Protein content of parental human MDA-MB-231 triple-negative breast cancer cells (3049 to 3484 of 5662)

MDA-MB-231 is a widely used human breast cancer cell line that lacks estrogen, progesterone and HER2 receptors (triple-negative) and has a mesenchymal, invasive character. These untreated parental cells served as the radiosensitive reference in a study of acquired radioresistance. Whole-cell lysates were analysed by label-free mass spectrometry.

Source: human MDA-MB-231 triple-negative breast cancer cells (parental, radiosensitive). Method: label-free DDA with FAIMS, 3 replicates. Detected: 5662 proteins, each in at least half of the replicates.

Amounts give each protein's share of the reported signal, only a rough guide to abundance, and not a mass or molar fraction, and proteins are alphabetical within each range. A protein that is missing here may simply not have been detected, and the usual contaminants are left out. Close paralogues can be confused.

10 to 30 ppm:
gene	accession	protein
ABI2	Q9NYB9	Abl interactor 2
ACOT13	Q9NPJ3	Acyl-coenzyme A thioesterase 13
ACP2	P11117	Lysosomal acid phosphatase
ACSF3	Q4G176	Malonate--CoA ligase ACSF3, mitochondrial
AFG2B	Q9BVQ7	ATPase family gene 2 protein homolog B
AGPAT5	Q9NUQ2	1-acyl-sn-glycerol-3-phosphate acyltransferase epsilon
AHNAK2	Q8IVF2	Protein AHNAK2
AKAP9	Q99996	A-kinase anchor protein 9
AKR1C3	P42330	Aldo-keto reductase family 1 member C3
AKT1	P31749	RAC-alpha serine/threonine-protein kinase
ALAD	P13716	Delta-aminolevulinic acid dehydratase
ALG1	Q9BT22	Chitobiosyldiphosphodolichol beta-mannosyltransferase
ALG2	Q9H553	Alpha-1,3/1,6-mannosyltransferase ALG2
ALG8	Q9BVK2	Dolichyl pyrophosphate Glc1Man9GlcNAc2 alpha-1,3-glucosyltransferase
ANAPC2	Q9UJX6	Anaphase-promoting complex subunit 2
AP1S1	P61966	AP-1 complex subunit sigma-1A
AP2S1	P53680	AP-2 complex subunit sigma
APOL2	Q9BQE5	Apolipoprotein L2
ARF5	P84085	ADP-ribosylation factor 5
ARFGAP3	Q9NP61	ADP-ribosylation factor GTPase-activating protein 3
ARHGAP35	Q9NRY4	Rho GTPase-activating protein 35
ARHGEF10	O15013	Rho guanine nucleotide exchange factor 10
ARHGEF12	Q9NZN5	Rho guanine nucleotide exchange factor 12
ARHGEF28	Q8N1W1	Rho guanine nucleotide exchange factor 28
ARIH1	Q9Y4X5	E3 ubiquitin-protein ligase ARIH1
ARMC10	Q8N2F6	Armadillo repeat-containing protein 10
ARMCX3	Q9UH62	Armadillo repeat-containing X-linked protein 3
ARRB1	P49407	Beta-arrestin-1
ASH2L	Q9UBL3	Set1/Ash2 histone methyltransferase complex subunit ASH2
ATG3	Q9NT62	Ubiquitin-like-conjugating enzyme ATG3
ATR	Q13535	Serine/threonine-protein kinase ATR
B3GAT3	O94766	Galactosylgalactosylxylosylprotein 3-beta-glucuronosyltransferase 3
BAZ1B	Q9UIG0	Tyrosine-protein kinase BAZ1B
BCL10	O95999	B-cell lymphoma/leukemia 10
BID	P55957	BH3-interacting domain death agonist
BRD8	Q9H0E9	Bromodomain-containing protein 8
BUD13	Q9BRD0	BUD13 homolog
BUD31	P41223	Protein BUD31 homolog
C19orf53	Q9UNZ5	Leydig cell tumor 10 kDa protein homolog
C3	P01024	Complement C3
CA13	Q8N1Q1	Carbonic anhydrase 13
CAMK2G	Q13555	Calcium/calmodulin-dependent protein kinase type II subunit gamma
CAMSAP1	Q5T5Y3	Calmodulin-regulated spectrin-associated protein 1
CCDC93	Q567U6	Coiled-coil domain-containing protein 93
CCNB2	O95067	G2/mitotic-specific cyclin-B2
CDC42EP1	Q00587	Cdc42 effector protein 1
CDC45	O75419	Cell division control protein 45 homolog
CDCA5	Q96FF9	Sororin
CDK5	Q00535	Cyclin-dependent kinase 5
CDK5RAP3	Q96JB5	CDK5 regulatory subunit-associated protein 3
CENPU	Q71F23	Centromere protein U
CEP250	Q9BV73	Centrosome-associated protein CEP250
CEP41	Q9BYV8	Centrosomal protein of 41 kDa
CETN2	P41208	Centrin-2
CHAC2	Q8WUX2	Glutathione-specific gamma-glutamylcyclotransferase 2
CHCHD2	Q9Y6H1	Coiled-coil-helix-coiled-coil-helix domain-containing protein 2
CHCHD6	Q9BRQ6	MICOS complex subunit MIC25
CHD1	O14646	Chromodomain-helicase-DNA-binding protein 1
CHRAC1	Q9NRG0	Chromatin accessibility complex protein 1
CHUK	O15111	Inhibitor of nuclear factor kappa-B kinase subunit alpha
CMTM6	Q9NX76	CKLF-like MARVEL transmembrane domain-containing protein 6
CNIH4	Q9P003	Protein cornichon homolog 4
CNOT11	Q9UKZ1	CCR4-NOT transcription complex subunit 11
COG2	Q14746	Conserved oligomeric Golgi complex subunit 2
COMMD10	Q9Y6G5	COMM domain-containing protein 10
COMMD4	Q9H0A8	COMM domain-containing protein 4
COMT	P21964	Catechol O-methyltransferase
COPE	O14579	Coatomer subunit epsilon
COX15	Q7KZN9	Heme A synthase COX15
COX7A2L	O14548	Cytochrome c oxidase subunit 7A2-like, mitochondrial
CPT1A	P50416	Carnitine O-palmitoyltransferase 1, liver isoform
CREBBP	Q92793	CREB-binding protein
CRELD2	Q6UXH1	Protein disulfide isomerase CRELD2
CRIM1	Q9NZV1	Cysteine-rich motor neuron 1 protein
CRYZL1	O95825	Quinone oxidoreductase-like protein 1
CSTF2	P33240	Cleavage stimulation factor subunit 2
CTNNAL1	Q9UBT7	Alpha-catulin
CTSB	P07858	Cathepsin B
CTSC	P53634	Dipeptidyl peptidase 1
CWC27	Q6UX04	Spliceosome-associated protein CWC27 homolog
CYB5B	O43169	Cytochrome b5 type B
CYP20A1	Q6UW02	Cytochrome P450 20A1
DAG1	Q14118	Dystroglycan 1
DAP	P51397	Death-associated protein 1
DCAF7	P61962	DDB1- and CUL4-associated factor 7
DCBLD2	Q96PD2	Discoidin, CUB and LCCL domain-containing protein 2
DCUN1D1	Q96GG9	DCN1-like protein 1
DDI2	Q5TDH0	Protein DDI1 homolog 2
DDT	P30046	D-dopachrome decarboxylase
DDX19A	Q9NUU7	ATP-dependent RNA helicase DDX19A
DEF6	Q9H4E7	Differentially expressed in FDCP 6 homolog
DHRS4	Q9BTZ2	Dehydrogenase/reductase SDR family member 4
DHX37	Q8IY37	Probable ATP-dependent RNA helicase DHX37
DIAPH2	O60879	Protein diaphanous homolog 2
DICER1	Q9UPY3	Endoribonuclease Dicer
DIP2B	Q9P265	Disco-interacting protein 2 homolog B
DNAAF10	Q96MX6	Dynein axonemal assembly factor 10
DNAJC11	Q9NVH1	DnaJ homolog subfamily C member 11
DNAJC15	Q9Y5T4	DnaJ homolog subfamily C member 15
DNAJC17	Q9NVM6	DnaJ homolog subfamily C member 17
DNAJC19	Q96DA6	Mitochondrial import inner membrane translocase subunit TIM14
DNAJC5	Q9H3Z4	DnaJ homolog subfamily C member 5
DNPH1	O43598	5-hydroxymethyl-dUMP N-hydrolase
DOCK10	Q96BY6	Dedicator of cytokinesis protein 10
DPF2	Q92785	Zinc finger protein ubi-d4
DYNLT1	P63172	Dynein light chain Tctex-type 1
EAPP	Q56P03	E2F-associated phosphoprotein
EBP	Q15125	3-beta-hydroxysteroid-Delta(8),Delta(7)-isomerase
EGLN1	Q9GZT9	Egl nine homolog 1
EIPR1	Q53HC9	EARP and GARP complex-interacting protein 1
ELL	P55199	RNA polymerase II elongation factor ELL
ENOPH1	Q9UHY7	Enolase-phosphatase E1
EOGT	Q5NDL2	EGF domain-specific O-linked N-acetylglucosamine transferase
EP400	Q96L91	E1A-binding protein p400
EPN2	O95208	Epsin-2
EXOC3	O60645	Exocyst complex component 3
EXOC8	Q8IYI6	Exocyst complex component 8
EZH2	Q15910	Histone-lysine N-methyltransferase EZH2
FADS1	O60427	Acyl-CoA (8-3)-desaturase
FAM114A2	Q9NRY5	Protein FAM114A2
FANCD2	Q9BXW9	Fanconi anemia group D2 protein
FASTKD2	Q9NYY8	FAST kinase domain-containing protein 2, mitochondrial
FAT1	Q14517	Protocadherin Fat 1
FBLIM1	Q8WUP2	Filamin-binding LIM protein 1
FKBP1B	P68106	Peptidyl-prolyl cis-trans isomerase FKBP1B
FOXJ3	Q9UPW0	Forkhead box protein J3
FOXK2	Q01167	Forkhead box protein K2
FOXP1	Q9H334	Forkhead box protein P1
FOXRED1	Q96CU9	FAD-dependent oxidoreductase domain-containing protein 1
FTSJ1	Q9UET6	tRNA (cytidine(32)/guanosine(34)-2'-O)-methyltransferase
FUT8	Q9BYC5	Alpha-(1,6)-fucosyltransferase
GALM	Q96C23	Galactose mutarotase
GATD3B	A0A0B4J2D5	Putative glutamine amidotransferase-like class 1 domain-containing protein 3B, mitochondrial
GCC2	Q8IWJ2	GRIP and coiled-coil domain-containing protein 2
GEMIN2	O14893	Gem-associated protein 2
GINS1	Q14691	DNA replication complex GINS protein PSF1
GLB1	P16278	Beta-galactosidase
GLIPR1	P48060	Glioma pathogenesis-related protein 1
GLTP	Q9NZD2	Glycolipid transfer protein
GOLGA2	Q08379	Golgin subfamily A member 2
GORASP2	Q9H8Y8	Golgi reassembly-stacking protein 2
GPAT3	Q53EU6	Glycerol-3-phosphate acyltransferase 3
GSK3B	P49841	Glycogen synthase kinase-3 beta
GSTM1	P09488	Glutathione S-transferase Mu 1
GSTZ1	O43708	Maleylacetoacetate isomerase
GTF2H2	Q13888	General transcription factor IIH subunit 2
GTF3C1	Q12789	General transcription factor 3C polypeptide 1
GTPBP1	O00178	GTP-binding protein 1
GTPBP10	A4D1E9	GTP-binding protein 10
HACL1	Q9UJ83	2-hydroxyacyl-CoA lyase 1
HAX1	O00165	HCLS1-associated protein X-1
HEATR3	Q7Z4Q2	HEAT repeat-containing protein 3
HEXA	P06865	Beta-hexosaminidase subunit alpha
HIBADH	P31937	3-hydroxyisobutyrate dehydrogenase, mitochondrial
HLTF	Q14527	Helicase-like transcription factor
HMGN5	P82970	High mobility group nucleosome-binding domain-containing protein 5
HNMT	P50135	Histamine N-methyltransferase
HNRNPA1L3	A0A2R8Y4L2	Heterogeneous nuclear ribonucleoprotein A1-like 3
HS2ST1	Q7LGA3	Heparan sulfate 2-O-sulfotransferase 1
IFI35	P80217	Interferon-induced 35 kDa protein
IFT25	Q9Y547	Intraflagellar transport protein 25 homolog
IKBKG	Q9Y6K9	NF-kappa-B essential modulator
INTS11	Q5TA45	Integrator complex subunit 11
IRF3	Q14653	Interferon regulatory factor 3
ISCU	Q9H1K1	Iron-sulfur cluster assembly enzyme ISCU
ISY1	Q9ULR0	Pre-mRNA-splicing factor ISY1 homolog
ITSN2	Q9NZM3	Intersectin-2
JMJD6	Q6NYC1	Bifunctional arginine demethylase and lysyl-hydroxylase JMJD6
JTB	O76095	Protein JTB
KATNB1	Q9BVA0	Katanin p80 WD40 repeat-containing subunit B1
KCTD14	Q9BQ13	BTB/POZ domain-containing protein KCTD14
KDM2A	Q9Y2K7	Lysine-specific demethylase 2A
KDM4A	O75164	Lysine-specific demethylase 4A
KEAP1	Q14145	Kelch-like ECH-associated protein 1
KIF23	Q02241	Kinesin-like protein KIF23
KMT2A	Q03164	Histone-lysine N-methyltransferase 2A
LAGE3	Q14657	EKC/KEOPS complex subunit LAGE3
LANCL2	Q9NS86	LanC-like protein 2
LARP7	Q4G0J3	La-related protein 7
LAS1L	Q9Y4W2	Ribosomal biogenesis protein LAS1L
LEMD2	Q8NC56	LEM domain-containing protein 2
LENG1	Q96BZ8	Leukocyte receptor cluster member 1
LIMCH1	Q9UPQ0	LIM and calponin homology domains-containing protein 1
LIMK2	P53671	LIM domain kinase 2
LMF2	Q9BU23	Lipase maturation factor 2
LPCAT1	Q8NF37	Lysophosphatidylcholine acyltransferase 1
LRRC57	Q8N9N7	Leucine-rich repeat-containing protein 57
LRWD1	Q9UFC0	Leucine-rich repeat and WD repeat-containing protein 1
LYPLA1	O75608	Acyl-protein thioesterase 1
LYPLAL1	Q5VWZ2	Lysophospholipase-like protein 1
LYSMD2	Q8IV50	LysM and putative peptidoglycan-binding domain-containing protein 2
LZIC	Q8WZA0	Protein LZIC
LZTFL1	Q9NQ48	Leucine zipper transcription factor-like protein 1
MALT1	Q9UDY8	Mucosa-associated lymphoid tissue lymphoma translocation protein 1
MAN2B1	O00754	Lysosomal alpha-mannosidase
MASTL	Q96GX5	Serine/threonine-protein kinase greatwall
MAZ	P56270	Myc-associated zinc finger protein
MCU	Q8NE86	Calcium uniporter protein, mitochondrial
MED14	O60244	Mediator of RNA polymerase II transcription subunit 14
MED15	Q96RN5	Mediator of RNA polymerase II transcription subunit 15
MED27	Q6P2C8	Mediator of RNA polymerase II transcription subunit 27
MED8	Q96G25	Mediator of RNA polymerase II transcription subunit 8
MET	P08581	Hepatocyte growth factor receptor
METTL5	Q9NRN9	rRNA N(6)-adenosine-methyltransferase METTL5
MGAT2	Q10469	Alpha-1,6-mannosyl-glycoprotein 2-beta-N-acetylglucosaminyltransferase
MMP14	P50281	Matrix metalloproteinase-14
MMUT	P22033	Methylmalonyl-CoA mutase, mitochondrial
MOV10	Q9HCE1	Helicase MOV-10
MPDU1	O75352	Mannose-P-dolichol utilization defect 1 protein
MRPL20	Q9BYC9	Large ribosomal subunit protein bL20m
MRPL30	Q8TCC3	Large ribosomal subunit protein uL30m
MRPL34	Q9BQ48	Large ribosomal subunit protein bL34m
MRPL41	Q8IXM3	Large ribosomal subunit protein mL41
MRPL48	Q96GC5	Large ribosomal subunit protein mL48
MRPL54	Q6P161	Large ribosomal subunit protein mL54
MRPL55	Q7Z7F7	Large ribosomal subunit protein mL55
MRPL57	Q9BQC6	Large ribosomal subunit protein mL63
MRPS10	P82664	Small ribosomal subunit protein uS10m
MRPS17	Q9Y2R5	Small ribosomal subunit protein uS17m
MRPS18C	Q9Y3D5	Small ribosomal subunit protein bS18m
MRPS30	Q9NP92	Large ribosomal subunit protein mL65
MRTFB	Q9ULH7	Myocardin-related transcription factor B
MSTO1	Q9BUK6	Protein misato homolog 1
MTFP1	Q9UDX5	Mitochondrial fission process protein 1
MTPAP	Q9NVV4	Poly(A) RNA polymerase, mitochondrial
MYD88	Q99836	Myeloid differentiation primary response protein MyD88
MYL9	P24844	Myosin regulatory light polypeptide 9
MYO18A	Q92614	Unconventional myosin-XVIIIa
MYO9B	Q13459	Unconventional myosin-IXb
NAV3	Q8IVL0	Neuron navigator 3
NAXE	Q8NCW5	NAD(P)H-hydrate epimerase
NCAPD3	P42695	Condensin-2 complex subunit D3
NCBP3	Q53F19	Nuclear cap-binding protein subunit 3
NCKIPSD	Q9NZQ3	NCK-interacting protein with SH3 domain
NDC1	Q9BTX1	Nucleoporin NDC1
NDUFA10	O95299	NADH dehydrogenase [ubiquinone] 1 alpha subcomplex subunit 10, mitochondrial
NDUFB6	O95139	NADH dehydrogenase [ubiquinone] 1 beta subcomplex subunit 6
NDUFB7	P17568	NADH dehydrogenase [ubiquinone] 1 beta subcomplex subunit 7
NDUFC2	O95298	NADH dehydrogenase [ubiquinone] 1 subunit C2
NDUFS7	O75251	NADH dehydrogenase [ubiquinone] iron-sulfur protein 7, mitochondrial
NDUFV3	P56181	NADH dehydrogenase [ubiquinone] flavoprotein 3, mitochondrial
NFYC	Q13952	Nuclear transcription factor Y subunit gamma
NISCH	Q9Y2I1	Nischarin
NIT1	Q86X76	Deaminated glutathione amidase
NLRP2	Q9NX02	NACHT, LRR and PYD domains-containing protein 2
NMT2	O60551	Glycylpeptide N-tetradecanoyltransferase 2
NOP14	P78316	Nucleolar protein 14
NOP16	Q9Y3C1	Nucleolar protein 16
NOTCH2	Q04721	Neurogenic locus notch homolog protein 2
NPM3	O75607	Nucleoplasmin-3
NR2F2	P24468	COUP transcription factor 2
NR3C1	P04150	Glucocorticoid receptor
NT5DC2	Q9H857	5'-nucleotidase domain-containing protein 2
NUBP1	P53384	Cytosolic Fe-S cluster assembly factor NUBP1
NUBP2	Q9Y5Y2	Cytosolic Fe-S cluster assembly factor NUBP2
NUDCD2	Q8WVJ2	NudC domain-containing protein 2
NUDT3	O95989	Diphosphoinositol polyphosphate phosphohydrolase 1
OCRL	Q01968	Inositol polyphosphate 5-phosphatase OCRL
ODR4	Q5SWX8	Protein odr-4 homolog
ORC3	Q9UBD5	Origin recognition complex subunit 3
OTULIN	Q96BN8	Ubiquitin thioesterase otulin
OVCA2	Q8WZ82	Esterase OVCA2
P3H2	Q8IVL5	Prolyl 3-hydroxylase 2
PAFAH1B3	Q15102	Platelet-activating factor acetylhydrolase IB subunit alpha1
PANK4	Q9NVE7	4'-phosphopantetheine phosphatase
PARP2	Q9UGN5	Poly [ADP-ribose] polymerase 2
PBRM1	Q86U86	Protein polybromo-1
PCBP3	P57721	Poly(rC)-binding protein 3
PCIF1	Q9H4Z3	mRNA (2'-O-methyladenosine-N(6)-)-methyltransferase
PDF	Q9HBH1	Peptide deformylase, mitochondrial
PDLIM2	Q96JY6	PDZ and LIM domain protein 2
PDLIM3	Q53GG5	PDZ and LIM domain protein 3
PEA15	Q15121	Astrocytic phosphoprotein PEA-15
PEX3	P56589	Peroxisomal biogenesis factor 3
PGLS	O95336	6-phosphogluconolactonase
PHF23	Q9BUL5	PHD finger protein 23
PHPT1	Q9NRX4	14 kDa phosphohistidine phosphatase
PHYHD1	Q5SRE7	Phytanoyl-CoA dioxygenase domain-containing protein 1
PIP4K2C	Q8TBX8	Phosphatidylinositol 5-phosphate 4-kinase type-2 gamma
PKP2	Q99959	Plakophilin-2
PLXNA1	Q9UIW2	Plexin-A1
PODXL	O00592	Podocalyxin
POLR3A	O14802	DNA-directed RNA polymerase III subunit RPC1
POLR3B	Q9NW08	DNA-directed RNA polymerase III subunit RPC2
POLR3E	Q9NVU0	DNA-directed RNA polymerase III subunit RPC5
POLR3F	Q9H1D9	DNA-directed RNA polymerase III subunit RPC6
POLRMT	O00411	DNA-directed RNA polymerase, mitochondrial
POU2F1	P14859	POU domain, class 2, transcription factor 1
PPIP5K2	O43314	Inositol hexakisphosphate and diphosphoinositol-pentakisphosphate kinase 2
PRPF18	Q99633	Pre-mRNA-splicing factor 18
PSMB8	P28062	Proteasome subunit beta type-8
PTBP2	Q9UKA9	Polypyrimidine tract-binding protein 2
PTBP3	O95758	Polypyrimidine tract-binding protein 3
PUM2	Q8TB72	Pumilio homolog 2
PUM3	Q15397	Pumilio homolog 3
PYM1	Q9BRP8	Partner of Y14 and mago
RAB11FIP1	Q6WKZ4	Rab11 family-interacting protein 1
RAB11FIP5	Q9BXF6	Rab11 family-interacting protein 5
RAB27A	P51159	Ras-related protein Rab-27A
RAB8B	Q92930	Ras-related protein Rab-8B
RAB9A	P51151	Ras-related protein Rab-9A
RABEP1	Q15276	Rab GTPase-binding effector protein 1
RABEPK	Q7Z6M1	Rab9 effector protein with kelch motifs
RASA3	Q14644	Ras GTPase-activating protein 3
RASAL2	Q9UJF2	Ras GTPase-activating protein nGAP
RBBP6	Q7Z6E9	E3 ubiquitin-protein ligase RBBP6
RBM22	Q9NW64	Pre-mRNA-splicing factor RBM22
RBM33	Q96EV2	RNA-binding protein 33
RBM7	Q9Y580	RNA-binding protein 7
RCC1L	Q96I51	RCC1-like G exchanging factor-like protein
RDH13	Q8NBN7	Retinol dehydrogenase 13
RELCH	Q9P260	RAB11-binding protein RELCH
REPIN1	Q9BWE0	DNA-binding protein REPIN1
RFK	Q969G6	Riboflavin kinase
RHOT2	Q8IXI1	Mitochondrial Rho GTPase 2
RIDA	P52758	2-iminobutanoate/2-iminopropanoate deaminase
RINT1	Q6NUQ1	RAD50-interacting protein 1
RIOX1	Q9H6W3	Ribosomal oxygenase 1
RLIG1	Q8N999	RNA ligase 1
RNF113A	O15541	E3 ubiquitin-protein ligase RNF113A
RNF2	Q99496	E3 ubiquitin-protein ligase RING2
RNF25	Q96BH1	E3 ubiquitin-protein ligase RNF25
RP2	O75695	Protein XRP2
RPP25	Q9BUL9	Ribonuclease P protein subunit p25
RPRD1A	Q96P16	Regulation of nuclear pre-mRNA domain-containing protein 1A
RPS6KA1	Q15418	Ribosomal protein S6 kinase alpha-1
RPUSD2	Q8IZ73	Pseudouridylate synthase RPUSD2
RRP9	O43818	U3 small nucleolar RNA-interacting protein 2
RSF1	Q96T23	Remodeling and spacing factor 1
RSRC1	Q96IZ7	Serine/Arginine-related protein 53
RTCA	O00442	RNA 3'-terminal phosphate cyclase
RWDD4	Q6NW29	RWD domain-containing protein 4
SAFB	Q15424	Scaffold attachment factor B1
SCO2	O43819	Protein SCO2 homolog, mitochondrial
SDC1	P18827	Syndecan-1
SDHC	Q99643	Succinate dehydrogenase cytochrome b560 subunit, mitochondrial
SEL1L	Q9UBV2	Protein sel-1 homolog 1
SFXN2	Q96NB2	Sideroflexin-2
SFXN4	Q6P4A7	Sideroflexin-4
SGPL1	O95470	Sphingosine-1-phosphate lyase 1
SGPP1	Q9BX95	Sphingosine-1-phosphate phosphatase 1
SHC1	P29353	SHC-transforming protein 1
SHCBP1	Q8NEM2	SHC SH2 domain-binding protein 1
SHTN1	A0MZ66	Shootin-1
SIRT1	Q96EB6	NAD-dependent protein deacetylase sirtuin-1
SKP1	P63208	S-phase kinase-associated protein 1
SKP2	Q13309	S-phase kinase-associated protein 2
SLC16A7	O60669	Monocarboxylate transporter 2
SLC35F6	Q8N357	Solute carrier family 35 member F6
SLC38A2	Q96QD8	Sodium-coupled neutral amino acid symporter 2
SLC6A6	P31641	Sodium- and chloride-dependent taurine transporter
SLC7A6OS	Q96CW6	Probable RNA polymerase II nuclear localization protein SLC7A6OS
SLMAP	Q14BN4	Sarcolemmal membrane-associated protein
SMAD3	P84022	Mothers against decapentaplegic homolog 3
SMAD5	Q99717	Mothers against decapentaplegic homolog 5
SMAP1	Q8IYB5	Stromal membrane-associated protein 1
SNF8	Q96H20	Vacuolar-sorting protein SNF8
SNRNP27	Q8WVK2	U4/U6.U5 small nuclear ribonucleoprotein 27 kDa protein
SNX9	Q9Y5X1	Sorting nexin-9
SOD2	P04179	Superoxide dismutase [Mn], mitochondrial
SON	P18583	Protein SON
SOWAHC	Q53LP3	Ankyrin repeat domain-containing protein SOWAHC
SPAG1	Q07617	Sperm-associated antigen 1
SPC25	Q9HBM1	Kinetochore protein Spc25
SPECC1	Q5M775	Cytospin-B
SPG21	Q9NZD8	Maspardin
SPIN1	Q9Y657	Spindlin-1
SPRY4	Q9C004	Protein sprouty homolog 4
SRPK2	P78362	SRSF protein kinase 2
STAM	Q92783	Signal transducing adapter molecule 1
STAMBPL1	Q96FJ0	AMSH-like protease
STK26	Q9P289	Serine/threonine-protein kinase 26
STOM	P27105	Stomatin
SUPT4H1	P63272	Transcription elongation factor SPT4
SUPV3L1	Q8IYB8	ATP-dependent RNA helicase SUPV3L1, mitochondrial
TBC1D10B	Q4KMP7	TBC1 domain family member 10B
TBC1D5	Q92609	TBC1 domain family member 5
TBC1D9B	Q66K14	TBC1 domain family member 9B
TBK1	Q9UHD2	Serine/threonine-protein kinase TBK1
TBL2	Q9Y4P3	Transducin beta-like protein 2
TCEAL1	Q15170	Transcription elongation factor A protein-like 1
TDP2	O95551	Tyrosyl-DNA phosphodiesterase 2
TFCP2	Q12800	Alpha-globin transcription factor CP2
THOC2	Q8NI27	THO complex subunit 2
TM9SF1	O15321	Transmembrane 9 superfamily member 1
TMED5	Q9Y3A6	Transmembrane emp24 domain-containing protein 5
TMEM41B	Q5BJD5	Transmembrane protein 41B
TMEM70	Q9BUB7	Transmembrane protein 70, mitochondrial
TNPO2	O14787	Transportin-2
TNRC6B	Q9UPQ9	Trinucleotide repeat-containing gene 6B protein
TOLLIP	Q9H0E2	Toll-interacting protein
TP53BP2	Q13625	Apoptosis-stimulating of p53 protein 2
TPD52	P55327	Tumor protein D52
TRA2A	Q13595	Transformer-2 protein homolog alpha
TRAF2	Q12933	TNF receptor-associated factor 2
TRAM2	Q15035	Translocating chain-associated membrane protein 2
TRIM16	O95361	Tripartite motif-containing protein 16
TRIM56	Q9BRZ2	E3 ubiquitin-protein ligase TRIM56
TSEN2	Q8NCE0	tRNA-splicing endonuclease subunit Sen2
TST	Q16762	Thiosulfate sulfurtransferase
TTF2	Q9UNY4	Transcription termination factor 2
TTI2	Q6NXR4	TELO2-interacting protein 2
TTK	P33981	Dual specificity protein kinase TTK
TUBB4A	P04350	Tubulin beta-4A chain
TXNL4A	P83876	Thioredoxin-like protein 4A
UBE2D1	P51668	Ubiquitin-conjugating enzyme E2 D1
UBE2H	P62256	Ubiquitin-conjugating enzyme E2 H
UBR1	Q8IWV7	E3 ubiquitin-protein ligase UBR1
UBXN7	O94888	UBX domain-containing protein 7
UNC119B	A6NIH7	Protein unc-119 homolog B
UQCC1	Q9NVA1	Ubiquinol-cytochrome c reductase complex assembly factor 1
USP47	Q96K76	Ubiquitin carboxyl-terminal hydrolase 47
UTP25	Q68CQ4	U3 small nucleolar RNA-associated protein 25 homolog
VPS26B	Q4G0F5	Vacuolar protein sorting-associated protein 26B
VPS28	Q9UK41	Vacuolar protein sorting-associated protein 28 homolog
VPS33A	Q96AX1	Vacuolar protein sorting-associated protein 33A
VPS33B	Q9H267	Vacuolar protein sorting-associated protein 33B
VPS51	Q9UID3	Vacuolar protein sorting-associated protein 51 homolog
WASH2P	Q6VEQ5	WAS protein family homolog 2
WDR3	Q9UNX4	WD repeat-containing protein 3
WDR33	Q9C0J8	pre-mRNA 3' end processing protein WDR33
WDR48	Q8TAF3	WD repeat-containing protein 48
WDR74	Q6RFH5	WD repeat-containing protein 74
YES1	P07947	Tyrosine-protein kinase Yes
ZC3HAV1L	Q96H79	Zinc finger CCCH-type antiviral protein 1-like
ZCCHC3	Q9NUD5	Zinc finger CCHC domain-containing protein 3
ZCCHC8	Q6NZY4	Zinc finger CCHC domain-containing protein 8
ZDHHC5	Q9C0B5	Palmitoyltransferase ZDHHC5
ZEB1	P37275	Zinc finger E-box-binding homeobox 1
ZFAND1	Q8TCF1	AN1-type zinc finger protein 1
ZFAND6	Q6FIF0	AN1-type zinc finger protein 6
ZFYVE16	Q7Z3T8	Zinc finger FYVE domain-containing protein 16
ZNF384	Q8TF68	Zinc finger protein 384
ZNF593	O00488	Zinc finger protein 593
ZWILCH	Q9H900	Protein zwilch homolog
ZWINT	O95229	Outer kinetochore KNL1 complex subunit ZWINT